Homo sapiens SH2D4B (SH2 domain-containing protein 4B) [Q5SQS7]

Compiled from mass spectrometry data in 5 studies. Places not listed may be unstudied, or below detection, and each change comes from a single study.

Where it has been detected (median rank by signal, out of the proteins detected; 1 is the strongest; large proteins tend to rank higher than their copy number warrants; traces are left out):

pancreatic cancer cells | #1500 of 6300 (1 study)
SEM cells | #5200 of 8100 (1 study)

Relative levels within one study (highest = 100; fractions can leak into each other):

MHH-CALL-3 cells 100, COG-LL-402h cells 81, COG-LL-319h cells 69, Kasumi-2 cells 69, down to A3 cells 9

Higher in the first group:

human Calu-3 lung adenocarcinoma cells | ancestral SARS-CoV-2 (7 days) vs UV-inactivated ancestral virus | 1.3× (n=3)
human Calu-3 lung adenocarcinoma cells | ancestral SARS-CoV-2 (7 days) vs not infected | 1.4× (n=3)
human Calu-3 lung adenocarcinoma cells | alpha variant SARS-CoV-2 (7 days) vs not infected | 1.3× (n=3)

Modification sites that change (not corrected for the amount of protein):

Y358 and/or T359 and/or S361 phosphorylation (Q5SQS7): human skin-derived mast cells cultured from skin | SCF (30 min) vs untreated | 1.6× lower (n=3)
Y358 and/or T359 and/or S361 phosphorylation (Q5SQS7): human skin-derived mast cells cultured from foreskin tissue | SCF (30 min) vs untreated | 1.6× lower (n=3)